## PA1027 – aldehyde dehydrogenase (NAD(+)), Pseudomonas aeruginosa

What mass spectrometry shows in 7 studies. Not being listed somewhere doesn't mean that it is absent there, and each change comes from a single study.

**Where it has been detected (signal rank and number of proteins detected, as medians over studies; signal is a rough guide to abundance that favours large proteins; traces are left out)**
cultured cells (Pseudomonas aeruginosa with Pseudomonas phage WCHPA-P1); no. 1100 of 3400 (1 study)
cultured cells; no. 1600 of 3300 (6 studies, 1000 to 1900)

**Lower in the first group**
Pseudomonas aeruginosa cultured in LB medium to early stationary phase | oxaborole-resistant mutant 10 vs wild type | 1.9-fold (n=4)
Pseudomonas aeruginosa cultured in LB medium to early stationary phase | oxaborole-resistant mutant 11 vs wild type | 1.7-fold (n=4)

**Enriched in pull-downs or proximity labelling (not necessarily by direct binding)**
streptavidin enrichments of D3 probe-labelled proteins from Pseudomonas aeruginosa PAO1 cells | 10 µM D3 probe enrichment vs DMSO | 2.6-fold (n=4)